## Proteome of Escherichia coli K-12 BW25113 with a kanamycin cassette replacing hisG (rows 1–505 of 2528)

Whole-cell lysates were prepared from an Escherichia coli BW25113 mutant in which hisG had been replaced by a kanamycin resistance cassette. hisG encodes the first enzyme of histidine biosynthesis and is the first structural gene of the his operon. The deletion follows the Keio library scheme, retaining 21 nucleotides at the 3' end of the gene so that the next gene's ribosome binding site stays intact. Even so, the study found that the gene directly downstream often shows lower protein levels. Such mutants were profiled to detect polar effects of gene deletions on downstream operon genes.

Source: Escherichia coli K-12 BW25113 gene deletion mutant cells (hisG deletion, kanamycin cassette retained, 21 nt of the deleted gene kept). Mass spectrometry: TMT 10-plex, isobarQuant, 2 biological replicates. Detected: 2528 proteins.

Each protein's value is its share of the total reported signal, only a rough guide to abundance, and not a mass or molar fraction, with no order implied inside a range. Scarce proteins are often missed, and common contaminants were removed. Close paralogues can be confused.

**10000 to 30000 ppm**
Elongation factor Tu 1 (tufA).

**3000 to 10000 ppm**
Pyruvate dehydrogenase E1 component (aceE); Dihydrolipoyllysine-residue acetyltransferase component of pyruvate dehydrogenase complex (aceF); Aconitate hydratase B (acnB); Bifunctional aldehyde-alcohol dehydrogenase AdhE (adhE); Alkyl hydroperoxide reductase C (ahpC); Aspartate ammonia-lyase (aspA); Aspartate--tRNA ligase (aspS); ATP synthase subunit alpha (atpA); ATP synthase subunit beta (atpD); Chaperone protein DnaK (dnaK); Enolase (eno); Elongation factor G (fusA); Glyceraldehyde-3-phosphate dehydrogenase A (gapA); Glycerol kinase (glpK); Chaperonin GroEL (groEL); Isoleucine--tRNA ligase (ileS); Translation initiation factor IF-2 (infB); Dihydrolipoyl dehydrogenase (lpdA); D-galactose/methyl-galactoside binding periplasmic protein MglB (mglB); Outer membrane protein A (ompA); Outer membrane porin C (ompC); Formate acetyltransferase 1 (pflB); Phosphoglycerate kinase (pgk); Large ribosomal subunit protein uL1 (rplA).
Large ribosomal subunit protein uL2 (rplB); Large ribosomal subunit protein uL3 (rplC); Large ribosomal subunit protein uL4 (rplD); Large ribosomal subunit protein uL5 (rplE); Large ribosomal subunit protein bL9 (rplI); Large ribosomal subunit protein uL15 (rplO); Large ribosomal subunit protein uL24 (rplX); DNA-directed RNA polymerase subunit beta (rpoB); DNA-directed RNA polymerase subunit beta' (rpoC); Small ribosomal subunit protein bS1 (rpsA); Small ribosomal subunit protein uS4 (rpsD); Transaldolase B (talB); Trigger factor (tig); Tryptophanase (tnaA); Elongation factor Ts (tsf).

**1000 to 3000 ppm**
Acetyl-coenzyme A carboxylase carboxyl transferase subunit alpha (accA); Biotin carboxylase (accC); Isocitrate lyase (aceA); Malate synthase A (aceB); Acetate kinase (ackA); Multidrug efflux pump subunit AcrB (acrB); Adenylate kinase (adk); Alkyl hydroperoxide reductase subunit F (ahpF); Alanine--tRNA ligase (alaS); Lactaldehyde dehydrogenase (aldA); Aerobic respiration control protein ArcA (arcA); Arginine--tRNA ligase (argS); Asparagine--tRNA ligase (asnS); Aspartate aminotransferase (aspC); ATP synthase subunit b (atpF); Outer membrane protein assembly factor BamA (bamA); Periplasmic beta-glucosidase (bglX).
ATP-dependent Clp protease ATP-binding subunit ClpA (clpA); Chaperone protein ClpB (clpB); ATP-dependent Clp protease ATP-binding subunit ClpX (clpX); 2',3'-cyclic-nucleotide 2'-phosphodiesterase/3'-nucleotidase (cpdB); PTS system glucose-specific EIIA component (crr); ATP-dependent RNA helicase DeaD (deaD); Thymidine phosphorylase (deoA); Phosphopentomutase (deoB); Deoxyribose-phosphate aldolase (deoC); Purine nucleoside phosphorylase DeoD-type (deoD); Dipeptide-binding protein (dppA); D-serine dehydratase (dsdA); Energy-dependent translational throttle protein EttA (ettA); 3-hydroxydecanoyl-[acyl-carrier-protein] dehydratase (fabA); 3-oxoacyl-[acyl-carrier-protein] synthase 1 (fabB); 3-oxoacyl-[acyl-carrier-protein] reductase FabG (fabG); Formate dehydrogenase, nitrate-inducible, major subunit (fdnG).
Formate dehydrogenase-O major subunit (fdoG); Fe(3+) dicitrate transport protein FecA (fecA); Signal recognition particle protein (ffh); Ferrichrome outer membrane transporter/phage receptor (fhuA); FKBP-type peptidyl-prolyl cis-trans isomerase FkpA (fkpA); Fumarate reductase flavoprotein subunit (frdA); Ribosome-recycling factor (frr); ATP-dependent zinc metalloprotease FtsH (ftsH); Cell division protein FtsZ (ftsZ); Fumarate hydratase class I, aerobic (fumA); D-tagatose-1,6-bisphosphate aldolase subunit GatY (gatY); D-tagatose-1,6-bisphosphate aldolase subunit GatZ (gatZ); Glycine dehydrogenase (decarboxylating) (gcvP); Glutamine--fructose-6-phosphate aminotransferase [isomerizing] (glmS); Glutamine synthetase (glnA); Glutamine-binding periplasmic protein (glnH); Glutamine--tRNA ligase (glnS).
Anaerobic glycerol-3-phosphate dehydrogenase subunit A (glpA); Aerobic glycerol-3-phosphate dehydrogenase (glpD); Glycerophosphodiester phosphodiesterase, periplasmic (glpQ); Citrate synthase (gltA); Glutamate--tRNA ligase (gltX); Serine hydroxymethyltransferase (glyA); Glycine--tRNA ligase beta subunit (glyS); 6-phosphogluconate dehydrogenase, decarboxylating (gnd); 2,3-bisphosphoglycerate-dependent phosphoglycerate mutase (gpmA); 2,3-bisphosphoglycerate-independent phosphoglycerate mutase (gpmI); Co-chaperonin GroES (groES); GMP synthase [glutamine-hydrolyzing] (guaA); Inosine-5'-monophosphate dehydrogenase (guaB); DNA gyrase subunit A (gyrA); DNA gyrase subunit B (gyrB); Modulator of FtsH protease HflK (hflK); Histidine--tRNA ligase (hisS).
ADP-L-glycero-D-manno-heptose-6-epimerase (hldD); DNA-binding protein H-NS (hns); ATP-dependent protease ATPase subunit HslU (hslU); Chaperone protein HtpG (htpG); Isocitrate dehydrogenase [NADP] (icd); Cysteine desulfurase IscS (iscS); Catalase-peroxidase (katG); 2-dehydro-3-deoxyphosphooctonate aldolase (kdsA); Maltoporin (lamB); Elongation factor 4 (lepA); Leucine--tRNA ligase (leuS); Lon protease (lon); Major outer membrane lipoprotein Lpp (lpp); Lysine--tRNA ligase (lysS); Lysine--tRNA ligase, heat inducible (lysU); NADP-dependent malic enzyme (maeB); Maltose/maltodextrin-binding periplasmic protein (malE).
Maltodextrin phosphorylase (malP); PTS system mannose-specific EIIAB component (manX); Malate dehydrogenase (mdh); Glucans biosynthesis protein G (mdoG); Methionine--tRNA ligase (metG); Methionine synthase (metH); Galactose/methyl galactoside import ATP-binding protein MglA (mglA); tRNA-2-methylthio-N(6)-dimethylallyladenosine synthase (miaB); Cell shape-determining protein MreB (mreB); Chromosome partition protein MukB (mukB); N-acetylneuraminate lyase (nanA); Respiratory nitrate reductase 1 alpha chain (narG); Respiratory nitrate reductase 1 beta chain (narH); Nitrite reductase (NADH) large subunit (nirB); Ribonucleoside-diphosphate reductase 1 subunit alpha (nrdA); Anaerobic ribonucleoside-triphosphate reductase (nrdD); NADH-quinone oxidoreductase subunit C/D (nuoC).
NADH-quinone oxidoreductase subunit F (nuoF); NADH-quinone oxidoreductase subunit G (nuoG); Transcription termination/antitermination protein NusA (nusA); Outer membrane porin F (ompF); Protease 7 (ompT); Outer membrane protein X (ompX); Periplasmic oligopeptide-binding protein OppA (oppA); Phosphoenolpyruvate carboxykinase (ATP) (pckA); Cytosol non-specific dipeptidase (pepD); ATP-dependent 6-phosphofructokinase isozyme 1 (pfkA); Glucose-6-phosphate isomerase (pgi); Phosphoglucomutase (pgm); Phenylalanine--tRNA ligase alpha subunit (pheS); Phenylalanine--tRNA ligase beta subunit (pheT); Metalloprotease PmbA (pmbA); Polyribonucleotide nucleotidyltransferase (pnp); DNA polymerase I (polA).
Spermidine/putrescine-binding periplasmic protein (potD); Inorganic pyrophosphatase (ppa); Phosphoenolpyruvate carboxylase (ppc); Peptidyl-prolyl cis-trans isomerase B (ppiB); Periplasmic chaperone PpiD (ppiD); Phosphoenolpyruvate synthase (ppsA); Tail-specific protease (prc); Peptide chain release factor RF2 (prfB); Peptide chain release factor RF3 (prfC); Oligopeptidase A (prlC); Proline--tRNA ligase (proS); Phosphate acetyltransferase (pta); Phosphoenolpyruvate-protein phosphotransferase (ptsI); Adenylosuccinate synthetase (purA); Adenylosuccinate lyase (purB); Bifunctional protein PutA (putA); Pyruvate kinase II (pykA).
Pyruvate kinase I (pykF); CTP synthase (pyrG); RNA polymerase-associated protein RapA (rapA); dTDP-glucose 4,6-dehydratase 1 (rfbB); Transcription termination factor Rho (rho); Exoribonuclease 2 (rnb); Ribonuclease E (rne); Ribonuclease R (rnr); Large ribosomal subunit protein uL6 (rplF); Large ribosomal subunit protein uL10 (rplJ); Large ribosomal subunit protein uL11 (rplK); Large ribosomal subunit protein bL12 (rplL); Large ribosomal subunit protein uL13 (rplM); Large ribosomal subunit protein uL14 (rplN); Large ribosomal subunit protein uL16 (rplP); Large ribosomal subunit protein bL17 (rplQ); Large ribosomal subunit protein uL18 (rplR).
Large ribosomal subunit protein bL19 (rplS); Large ribosomal subunit protein bL20 (rplT); Large ribosomal subunit protein uL22 (rplV); Large ribosomal subunit protein uL23 (rplW); Large ribosomal subunit protein bL25 (rplY); Large ribosomal subunit protein bL27 (rpmA); Large ribosomal subunit protein bL28 (rpmB); Large ribosomal subunit protein uL29 (rpmC); Large ribosomal subunit protein bL31 (rpmE); Large ribosomal subunit protein bL32 (rpmF); Large ribosomal subunit protein bL33 (rpmG); DNA-directed RNA polymerase subunit alpha (rpoA); RNA polymerase sigma factor RpoD (rpoD); Small ribosomal subunit protein uS2 (rpsB); Small ribosomal subunit protein uS3 (rpsC); Small ribosomal subunit protein uS5 (rpsE); Small ribosomal subunit protein bS6 (rpsF).
Small ribosomal subunit protein uS7 (rpsG); Small ribosomal subunit protein uS8 (rpsH); Small ribosomal subunit protein uS9 (rpsI); Small ribosomal subunit protein uS10 (rpsJ); Small ribosomal subunit protein uS11 (rpsK); Small ribosomal subunit protein uS12 (rpsL); Small ribosomal subunit protein uS13 (rpsM); Small ribosomal subunit protein uS14 (rpsN); Small ribosomal subunit protein bS18 (rpsR); Small ribosomal subunit protein bS20 (rpsT); Succinate dehydrogenase flavoprotein subunit (sdhA); Protein translocase subunit SecA (secA); Serine--tRNA ligase (serS); Superoxide dismutase [Mn] (sodA); Biosynthetic arginine decarboxylase (speA); 2-oxoglutarate dehydrogenase E1 component (sucA); Dihydrolipoyllysine-residue succinyltransferase component of 2-oxoglutarate dehydrogenase complex (sucB).
Succinate--CoA ligase [ADP-forming] subunit beta (sucC); Succinate--CoA ligase [ADP-forming] subunit alpha (sucD); Chaperone SurA (surA); L-threonine dehydratase catabolic TdcB (tdcB); Threonine--tRNA ligase (thrS); Transketolase 1 (tktA); DNA topoisomerase 1 (topA); Trehalose-6-phosphate hydrolase (treC); GTP-binding protein TypA/BipA (TYPA); Valine--tRNA ligase (valS); Nucleotide-binding protein YajQ (yajQ); Ribosome-binding ATPase YchF (ychF); Protein YdgH (ydgH); Glucose-6-phosphate 1-dehydrogenase (zwf).

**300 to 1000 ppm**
Acetyl-coenzyme A carboxylase carboxyl transferase subunit beta (accD); Aconitate hydratase A (acnA); Multidrug efflux pump subunit AcrA (acrA); Probable acrylyl-CoA reductase AcuI (acuI); Glucose-1-phosphatase (agp); L-asparaginase 2 (ansB); Adenine phosphoribosyltransferase (apt); Shikimate kinase 1 (aroK).
Putative ABC transporter arginine-binding protein 2 (artI); Aspartate-semialdehyde dehydrogenase (asd); ATP synthase gamma chain (atpG); Outer membrane protein assembly factor BamB (bamB); Outer membrane protein assembly factor BamC (bamC); Outer membrane protein assembly factor BamD (bamD); Peroxiredoxin Bcp (bcp); 6-phospho-beta-glucosidase BglA (bglA).
Vitamin B12 transporter BtuB (btuB); Inducible lysine decarboxylase (cadA); Carbamoyl phosphate synthase large chain (carB); Cytidine deaminase (cdd); DNA-binding transcriptional dual regulator CRP (crp); Cold shock-like protein CspC (cspC); Cold shock-like protein CspE (cspE); Cytochrome bd-I ubiquinol oxidase subunit 1 (cydA).
Cytochrome bo(3) ubiquinol oxidase subunit 1 (cyoB); Cysteine synthase A (cysK); Cysteine--tRNA ligase (cysS); D-alanyl-D-alanine carboxypeptidase DacA (dacA); D-amino acid dehydrogenase (dadA); Cell division protein DamX (damX); 2,3,4,5-tetrahydropyridine-2,6-dicarboxylate N-succinyltransferase (dapD); D-alanine--D-alanine ligase A (ddlA).
Periplasmic serine endoprotease DegP (degP); GTPase Der (der); RNA polymerase-binding transcription factor DksA (dksA); Quinone-dependent D-lactate dehydrogenase (dld); Dimethyl sulfoxide reductase DmsA (dmsA); Replicative DNA helicase DnaB (dnaB); Chaperone protein DnaJ (dnaJ); DNA protection during starvation protein (dps).
Thiol:disulfide interchange protein DsbA (dsbA); Ecotin (eco); KHG/KDPG aldolase (eda); Iron uptake system component EfeO (efeO); Elongation factor P (efp); 3-oxoacyl-[acyl-carrier-protein] synthase 2 (fabF); Beta-ketoacyl-[acyl-carrier-protein] synthase III (fabH); Enoyl-[acyl-carrier-protein] reductase [NADH] FabI (fabI).
3-hydroxyacyl-[acyl-carrier-protein] dehydratase FabZ (fabZ); Long-chain fatty acid transport protein (fadL); Fructose-bisphosphate aldolase class 2 (fbaA); Fructose-bisphosphate aldolase class 1 (fbaB); Fructose-1,6-bisphosphatase class 1 (fbp); Protein FdhE (fdhE); FKBP-type 22 kDa peptidyl-prolyl cis-trans isomerase (fklB); Fumarate and nitrate reduction regulatory protein (fnr).
Fumarate reductase iron-sulfur subunit (frdB); PTS system fructose-specific EIIB'BC component (fruA); Bacterial non-heme ferritin (ftnA); Cell division protein FtsN (ftsN); Signal recognition particle receptor FtsY (ftsY); L-fucose isomerase (fucI); Fumarate hydratase class I, anaerobic (fumB); Glutamate decarboxylase alpha (gadA).
UTP--glucose-1-phosphate uridylyltransferase (galF); Galactokinase (galK); UTP--glucose-1-phosphate uridylyltransferase (galU); Galactitol 1-phosphate 5-dehydrogenase (gatD); UDP-galactopyranose mutase (glf); Glycogen phosphorylase (glgP); Phosphoglucosamine mutase (glmM); Anaerobic glycerol-3-phosphate dehydrogenase subunit C (glpC).
Fructose-1,6-bisphosphatase 1 class 2 (glpX); Glutamate synthase [NADPH] large chain (gltB); Protein GnsB (gnsB); Autonomous glycyl radical cofactor (grcA); Transcription elongation factor GreA (greA); Protein GrpE (grpE); Glutamate--cysteine ligase (gshA); GMP reductase (guaC).
7alpha-hydroxysteroid dehydrogenase (hdhA); Glutamate-1-semialdehyde 2,1-aminomutase (hemL); Modulator of FtsH protease HflC (hflC); Histidine biosynthesis bifunctional protein HisB (hisB); Imidazole glycerol phosphate synthase subunit HisF (hisF); Histidine-binding periplasmic protein (hisJ); Bifunctional protein HldE (hldE); Hypoxanthine phosphoribosyltransferase (hpt).
ATP-dependent RNA helicase HrpA (hrpA); Chaperone protein HscA (hscA); Type I restriction enzyme EcoKI methylase subunit (hsdM); Type I restriction enzyme EcoKI endonuclease subunit (hsdR); Type I restriction enzyme EcoKI specificity subunit (hsdS); DNA-binding protein HU-alpha (hupA); DNA-binding protein HU-beta (hupB); Hydrogenase-2 large chain (hybC).
Ketol-acid reductoisomerase (NADP(+)) (ilvC); Translation initiation factor IF-3 (infC); 4-hydroxy-3-methylbut-2-en-1-yl diphosphate synthase (flavodoxin) (ispG); 4-hydroxy-3-methylbut-2-enyl diphosphate reductase (ispH); 2-amino-3-ketobutyrate coenzyme A ligase (kbl); HTH-type transcriptional regulator KdgR (kdgR); DNA ligase (ligA); Lipoyl synthase (lipA).
L-lactate dehydrogenase (lldD); Outer-membrane lipoprotein LolB (lolB); Penicillin-binding protein activator LpoA (lpoA); LPS-assembly protein LptD (lptD); NAD-dependent malic enzyme (maeA); Maltose/maltodextrin import ATP-binding protein MalK (malK); 4-alpha-glucanotransferase (malQ); PTS system mannose-specific EIID component (manZ).
Macrodomain Ori protein (maoP); Phosphoglycerol transferase I (mdoB); Glucans biosynthesis protein D (mdoD); 1,4-dihydroxy-2-naphthoyl-CoA synthase (menB); S-adenosylmethionine synthase (metK); D-methionine-binding lipoprotein MetQ (metQ); Transcription-repair-coupling factor (mfd); Magnesium-transporting ATPase, P-type 1 (mgtA).
Septum site-determining protein MinD (minD); Intermembrane phospholipid transport system binding protein MlaC (mlaC); tRNA uridine 5-carboxymethylaminomethyl modification enzyme MnmG (mnmG); UDP-N-acetylmuramate--L-alanyl-gamma-D-glutamyl-meso-2,6-diaminoheptandioate ligase (mpl); Periplasmic murein peptide-binding protein MppA (mppA); Penicillin-binding protein 1B (mrcB); Iron-sulfur cluster carrier protein (mrp); ATP-dependent lipid A-core flippase (msbA).
Free methionine-R-sulfoxide reductase (msrC); Mannitol-1-phosphate 5-dehydrogenase (mtlD); 5'-methylthioadenosine/S-adenosylhomocysteine nucleosidase (mtnN); UDP-N-acetylglucosamine 1-carboxyvinyltransferase (murA); UDP-N-acetylmuramate--L-alanine ligase (murC); UDP-N-acetylmuramoyl-L-alanyl-D-glutamate--2,6-diaminopimelate ligase (murE); DNA mismatch repair protein MutS (mutS); PTS system N-acetylglucosamine-specific EIICBA component (nagE).
N-acetylneuraminic acid outer membrane channel protein NanC (nanC); N-acetylneuraminate epimerase (nanM); Periplasmic nitrate reductase (napA); Type II NADH:quinone oxidoreductase (ndh); Oxygen-insensitive NAD(P)H nitroreductase (nfsB); NADH-quinone oxidoreductase subunit B (nuoB); Transcription antitermination protein NusB (nusB); Transcription termination/antitermination protein NusG (nusG).
GTPase ObgE/CgtA (obgE); DNA-binding dual transcriptional regulator OmpR (ompR); Oligopeptide transport ATP-binding protein OppF (oppF); Osmotically-inducible protein Y (osmY); Peptidoglycan-associated lipoprotein (pal); Pantothenate synthetase (panC); DNA topoisomerase 4 subunit A (parC); DNA topoisomerase 4 subunit B (parE).
Poly(A) polymerase I (pcnB); Erythronate-4-phosphate dehydrogenase (pdxB); Cytosol aminopeptidase (pepA); Peptidase B (pepB); Aminopeptidase N (pepN); Xaa-Pro dipeptidase (pepQ); Glycerol-3-phosphate acyltransferase (plsB); NAD(P) transhydrogenase subunit alpha (pntA).
Pyrimidine/purine nucleotide 5'-monophosphate nucleosidase (ppnN); Gamma-glutamyl phosphate reductase (proA); RNA chaperone ProQ (proQ); Ribose-phosphate pyrophosphokinase (prs); CDP-diacylglycerol--serine O-phosphatidyltransferase PssA (pssA); Protease 3 (ptrA); PTS system glucose-specific EIICB component (ptsG); Phosphoribosylaminoimidazole-succinocarboxamide synthase (purC).
Bifunctional purine biosynthesis protein PurH (purH); Phosphoribosylformylglycinamidine synthase (purL); Aspartate carbamoyltransferase catalytic subunit (pyrB); Ribosome-associated inhibitor A (raiA); 30S ribosome-binding factor (rbfA); Ribose import ATP-binding protein RbsA (rbsA); Ribose import binding protein RbsB (rbsB); Transcriptional regulatory protein RcsB (rcsB).
Protein RecA (recA); ATP-dependent DNA helicase Rep (rep); Glucose-1-phosphate thymidylyltransferase 1 (rfbA); ATP-dependent RNA helicase RhlB (rhlB); ATP-dependent RNA helicase RhlE (rhlE); 2-iminobutanoate/2-iminopropanoate deaminase (ridA); Ribosomal protein uS12 methylthiotransferase RimO (rimO); Ribosomal RNA large subunit methyltransferase I (rlmI).
Ribosomal RNA large subunit methyltransferase K/L (rlmL); Ribosomal large subunit pseudouridine synthase B (rluB); Ribosomal large subunit pseudouridine synthase C (rluC); Right origin-binding protein (rob); Ribose-5-phosphate isomerase A (rpiA); Large ribosomal subunit protein bL21 (rplU); Small ribosomal subunit protein uS15 (rpsO); Small ribosomal subunit protein bS16 (rpsP).
Small ribosomal subunit protein uS17 (rpsQ); Small ribosomal subunit protein uS19 (rpsS); Small ribosomal subunit protein bS21 (rpsU); Ribosomal RNA small subunit methyltransferase C (rsmC); Succinate dehydrogenase iron-sulfur subunit (sdhB); Protein translocase subunit SecD (secD); Protein translocase subunit SecY (secY); Negative modulator of initiation of replication (seqA).
Phosphoserine aminotransferase (serC); Chaperone protein Skp (skp); Outer membrane lipoprotein SlyB (slyB); Superoxide dismutase [Fe] (sodB); S-adenosylmethionine decarboxylase proenzyme (speD); Protease 4 (sppA); ATP-dependent RNA helicase SrmB (srmB); Single-stranded DNA-binding protein (ssb).
Stringent starvation protein A (sspA); Soluble pyridine nucleotide transhydrogenase (sthA); DNA-binding protein StpA (stpA); Nus factor SuhB (suhB); Toxin-antitoxin biofilm protein TabA (tabA); L-cystine-binding protein TcyJ (tcyJ); PFL-like enzyme TdcE (tdcE); L-threonine 3-dehydrogenase (tdh).
Queuine tRNA-ribosyltransferase (tgt); tRNA sulfurtransferase (thiI); Bifunctional aspartokinase/homoserine dehydrogenase 1 (thrA); Pole-localizer protein TmaR (tmaR); Outer membrane protein TolC (tolC); Triosephosphate isomerase (tpiA); Thiol peroxidase (tpx); PTS system trehalose-specific EIIBC component (treB).
Tryptophan--tRNA ligase (trpS); Thioredoxin reductase (trxB); Nucleoside-specific channel-forming protein Tsx (tsx); tRNA-cytidine(32) 2-sulfurtransferase (ttcA); Tyrosine--tRNA ligase (tyrS); 3-octaprenyl-4-hydroxybenzoate carboxy-lyase (ubiD); Uridine phosphorylase (udp); Uracil phosphoribosyltransferase (upp).
ATP-binding protein Uup (uup); UvrABC system protein A (uvrA); Mannonate dehydratase (uxuA); Beta-1,6-galactofuranosyltransferase WbbI (wbbI); Putative glycosyltransferase WbbK (wbbK); Chain length determinant protein (wzzB); UPF0325 protein YaeH (yaeH); PhoH-like protein (ybeZ).
Probable ATP-binding protein YbiT (ybiT); Probable pyruvate-flavodoxin oxidoreductase (ydbK); Uncharacterized sulfatase YdeN (ydeN); NADP-dependent 3-hydroxy acid dehydrogenase YdfG (ydfG); Protein YdgA (ydgA); Probable transcriptional regulatory protein YebC (yebC); Nucleoid-associated protein YejK (yejK); Dye-decolorizing peroxidase YfeX (yfeX).
Uncharacterized protein YffS (yffS); Alpha-2-macroglobulin (yfhM); Uncharacterized tRNA/rRNA methyltransferase YfiF (yfiF); tRNA-modifying protein YgfZ (ygfZ); Putative lipoprotein AcfD homolog (yghJ); Putative acid--amine ligase YgiC (ygiC); Probable ATP-binding protein YheS (yheS); Protein YhgF (yhgF).
Protein YhjJ (yhjJ); Endoribonuclease YicC (yicC); Membrane protein insertase YidC (yidC); Uncharacterized electron transport protein YkgF (ykgF); Uncharacterized protein YkgG (ykgG); Uncharacterized protein YncE (yncE); Uncharacterized protein YqjD (yqjD); Zinc/cadmium/lead-transporting P-type ATPase (zntA).

Highly expressed housekeeping proteins lead the ranking, including elongation factor Tu, ribosomal proteins, RNA polymerase beta and beta' subunits, GroEL and DnaK. Central carbon metabolism is well represented by glyceraldehyde-3-phosphate dehydrogenase, enolase, phosphoglycerate kinase and the pyruvate dehydrogenase complex, and the periplasmic sugar-binding proteins MglB and MalE are also prominent. Values are each protein's share of the summed intensity, not absolute amounts.